**XELAEV_18032951mg, EF-hand domain-containing protein, Xenopus laevis**

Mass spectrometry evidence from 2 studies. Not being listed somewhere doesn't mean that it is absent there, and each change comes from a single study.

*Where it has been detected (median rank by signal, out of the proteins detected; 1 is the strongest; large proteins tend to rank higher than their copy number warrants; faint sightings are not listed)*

- D11 blastomere; no. 190 of 430 (1 study)
- oocytes; no. 1900 of 5100 (1 study)

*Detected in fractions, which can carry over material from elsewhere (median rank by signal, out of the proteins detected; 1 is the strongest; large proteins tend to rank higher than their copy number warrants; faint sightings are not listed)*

- D11 blastomere, aspirated subcellular portion; no. 130 of 1200 (1 study)